**Kelch-like protein 13 (KLHL13) in Homo sapiens [Q9P2N7]**

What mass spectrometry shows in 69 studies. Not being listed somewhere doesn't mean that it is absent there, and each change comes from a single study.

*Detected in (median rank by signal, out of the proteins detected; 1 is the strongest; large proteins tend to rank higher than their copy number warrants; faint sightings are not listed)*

renal proximal tubular epithelial cells (Homo sapiens with BK polyomavirus) [rank 2100 of 7500 (1 study)]
renal proximal tubular epithelial cells [rank 2200 of 7500 (1 study)]
ovarian clear cell carcinoma cells [rank 2300 of 6100 (1 study)]
bone marrow mesenchymal stem cells [rank 2000 of 4000 (1 study)]
LM3 cells [rank 2600 of 5300 (1 study)]
SH-SY5Y cells [rank 3100 of 7500 (8 studies, middle half 2700 to 3800)]
SCaBER cells [rank 2800 of 5400 (1 study)]
2-cell embryo [rank 3000 of 6100 (1 study)]
BE(2)-C cells [rank 3500 of 7400 (1 study)]
PC-3 cells [rank 4000 of 9000 (1 study)]
SK-N-BE(2) cells [rank 3700 of 7600 (1 study)]
Mast97 cells [rank 4000 of 8700 (1 study)]
HAP1 cells [rank 3800 of 7200 (3 studies, 3100 to 4600)]
urothelial cells (Homo sapiens with BK polyomavirus) [rank 4000 of 7500 (1 study)]
urothelial cells [rank 4000 of 7500 (1 study)]
induced neurons [rank 4000 of 7600 (1 study)]
MAST109 cells [rank 4300 of 8700 (1 study)]
kidney endothelial cells [rank 4300 of 8500 (1 study)]
cardiac endothelial cells [rank 4600 of 8400 (1 study)]
HEK293T cells [rank 4400 of 7500 (6 studies, 2200 to 5000)]
HUVEC [rank 4700 of 8500 (1 study)]
glioblastoma cells [rank 4300 of 7200 (1 study)]
HEK293 cells [rank 4500 of 7700 (10 studies, middle half 3900 to 4600)]
1321N1 cells [rank 5500 of 11000 (1 study)]
KM12 cells [rank 4500 of 6700 (1 study)]
KCNR cells [rank 5200 of 8700 (1 study)]
aortic endothelial cells [rank 5200 of 8600 (1 study)]
induced pluripotent stem cells [rank 5000 of 7800 (5 studies, 4000 to 5300)]
iPSC-derived cardiomyocytes [rank 5900 of 11000 (1 study)]
KBM-7 cells [rank 5200 of 7500 (1 study)]
HaCaT cells [rank 5700 of 8400 (1 study)]

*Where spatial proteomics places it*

cytosol, including cytoskeleton [HCC827 cells, NCI-H322 cells]
lysosome [HEK293 cells]

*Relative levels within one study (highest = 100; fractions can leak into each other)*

autonomic ganglia cancer cell lines 100, pleura cancer cell lines 86, endometrium cancer cell lines 75, bone cancer cell lines 67, down to haematopoietic and lymphoid cancer cell lines 39
HAL-01 cells 100, HPB-ALL cells 62, P30-OHKUBO cells 61, MOLT-4 cells 59, down to Jurkat cells 5
SK-N-AS cells 100, CAL-33 cells 91, HEK293T cells 91, Jurkat cells 45

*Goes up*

cultured human cells (FamC set); Torin plus ATR inhibitor vs Torin alone: 1.4-fold (n=4)
human HEK293 cells; AOX expression in COX6B1 knockout vs COX6B1 knockout: 1.5-fold (n=3)
human HEK293T cells; MLN4924 (2 µM, 24 h) vs DMSO: 2.3-fold (n=3)
human iPSC-derived cells carrying doxycycline-inducible NGN2, cultured feeder-free; day 7 of neuronal induction vs undifferentiated iPSCs: 1.8-fold (n=3)
human iPSC-derived cells carrying doxycycline-inducible NGN2, cultured feeder-free; day 14 of neuronal induction vs undifferentiated iPSCs: 1.7-fold (n=3)
human induced pluripotent stem cells differentiated into keratinocytes in culture; passage 0 vs day 17 of differentiation: quantified only in Passage 0 (n=5)
human K029A melanoma cells; chronic BRAF-inhibitor resistant vs parental, both DMSO-treated: 1.9-fold (n=3)
early-stage non-small cell lung cancer tumours; squamous cell carcinoma vs adenocarcinoma: 1.5-fold (n=32)
human PANC-1 pancreatic cancer cells; RMC-7977 (168 h) vs DMSO: 2-fold (n=3)

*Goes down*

human HEK293 cells; COX6B1 knockout vs wild type: 1.8-fold (n=3)
human HEK293 cells; ATP5F1B knockout vs wild type: 1.8-fold (n=3)
human HEK293 wild-type cells; hypoxia (1% O2, 1 week) vs normoxia (21% O2): 3.3-fold (n=3)
human HEK cells with inducible His-tagged SPG7; doxycycline-induced SPG7 E409Q vs uninduced (DMSO): 2.1-fold (n=5)
human HEK293T cells; DMAC1 knockout vs wild type: 2.2-fold (n=3)
H9 human embryonic stem cells differentiating into induced neurons by NGN2 induction; day 4 vs day 0 of neuronal differentiation: 1.5-fold (n=2)
H9 human embryonic stem cells differentiating into induced neurons by NGN2 induction; day 6 vs day 0 of neuronal differentiation: 1.7-fold (n=2)
H9 human embryonic stem cells differentiating into induced neurons by NGN2 induction; day 8 vs day 0 of neuronal differentiation: 1.7-fold (n=2)
H9 human embryonic stem cells differentiating into induced neurons by NGN2 induction; day 10 vs day 0 of neuronal differentiation: 1.9-fold (n=2)
H9 human embryonic stem cells differentiating into induced neurons by NGN2 induction; day 12 vs day 0 of neuronal differentiation: 2.1-fold (n=2)
human induced pluripotent stem cells differentiated into keratinocytes in culture; day 17 of differentiation vs day 0: quantified only in Day 0 (n=5)
primary human kidney proximal tubular epithelial cells (hTECs) expanded in culture; TGF-β for 48 h (samples labelled tgfb_1ug) vs untreated: 1.3-fold (n=3)
human MCF7 breast cancer cells; long-term estrogen-deprived (LTED) cells in their own estrogen-free medium vs parental cells in normal medium: quantified only in parental (n=3)
human PaTu-8988T pancreatic cancer cells; 5 uM brequinar (24 h) vs DMSO: 1.6-fold (n=3)
human U251 glioblastoma cells under continuous temozolomide treatment; temozolomide for 3 days vs untreated: 1.8-fold (n=5)
human U251 glioblastoma cells under continuous temozolomide treatment; temozolomide for 6 days vs untreated: 2-fold (n=5)
human U251 glioblastoma cells under continuous temozolomide treatment; temozolomide for 10 days vs untreated: 1.9-fold (n=5)
human U251 glioblastoma cells under continuous temozolomide treatment; temozolomide for 13 days vs untreated: 1.7-fold (n=5)

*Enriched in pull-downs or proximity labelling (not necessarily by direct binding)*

streptavidin pull-downs of biotinylated proteins from human cells with doxycycline-inducible TurboID fusions; RAF1 catalytic domain-TurboID vs GFP-TurboID, both amino acid starved for 30 min: 2.7-fold (n=3)
anti-CK1α immunoprecipitates from human cultured cells; wild-type (0 h) CK1α pull-down vs CK1α knockout: 3.6-fold (n=4)
anti-CK1α immunoprecipitates from human cultured cells; wild-type (2 h) CK1α pull-down vs CK1α knockout: 3.8-fold (n=4)
anti-GFP pull-downs from human HEK293 cells; GFP-NRBP1 pull-down vs wild-type cells (no GFP), untreated: 2.6-fold (n=5, technical repeats)
anti-GFP pull-downs from human HEK293 cells; GFP-NRBP1 pull-down vs wild-type cells (no GFP), both treated with 0.5 M sorbitol for 30 min: 2.2-fold (n=5, technical repeats)
streptavidin pull-downs of biotinylated proteins from human Flp-In T-REx 293 cells expressing TurboID fusions; TurboID-TMEM192 vs cytosolic TurboID-NES, both after starvation and replenishment: 3.2-fold (n=3)
Strep-Tactin pull-downs from human HEK293T whole cell extract; Strep-tagged ubiquitin pull-down vs empty beads: 2.5-fold (n=3)
streptavidin pull-downs of APEX2-biotinylated proteins from human HEK293T cells; endosome APEX2 (2xFYVE) vs cytosolic APEX2 (NES): 2.8-fold (n=3)
anti-HA pull-downs from human MOLT4 cells transduced with empty vector or HA-tagged NUDCD3; HA-NUDCD3 wild-type pull-down vs empty vector: quantified only in WT NUDCD3 (n=3)

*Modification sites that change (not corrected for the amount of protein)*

T642 phosphorylation (Q9P2N7): human ML-1 cells; 10% serum (10 min) vs untreated: 17-fold higher (n=4)